**PF3D7_1133100 – Uncharacterized protein, Plasmodium falciparum [Q8II33]**

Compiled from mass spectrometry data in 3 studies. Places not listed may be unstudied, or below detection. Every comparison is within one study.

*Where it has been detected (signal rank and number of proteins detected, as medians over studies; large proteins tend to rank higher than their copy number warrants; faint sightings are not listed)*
- asexual blood stage (Plasmodium falciparum with Homo sapiens) [rank 1700 of 5900 (1 study)]
- gametocytes [rank 1900 of 4300 (1 study)]
- cultured cells [rank 2000 of 3800 (2 studies, 1500 to 2500)]